**Aedes aegypti 5567100 (Proteasome subunit alpha type)**

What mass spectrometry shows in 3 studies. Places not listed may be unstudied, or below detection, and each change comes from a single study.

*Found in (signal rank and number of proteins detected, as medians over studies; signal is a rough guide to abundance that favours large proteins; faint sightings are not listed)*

* embryo (Aedes aegypti with Wolbachia pipientis)	no. 260 of 1000 (1 study)
* adult female	no. 240 of 450 (1 study)
* testis (Aedes aegypti with Wolbachia pipientis)	no. 600 of 2400 (1 study)
* larva	no. 370 of 860 (1 study)
* Aag-2 cells	no. 560 of 1400 (1 study)
* Aag-2 cells (Aedes aegypti with Chikungunya virus)	no. 590 of 1300 (1 study)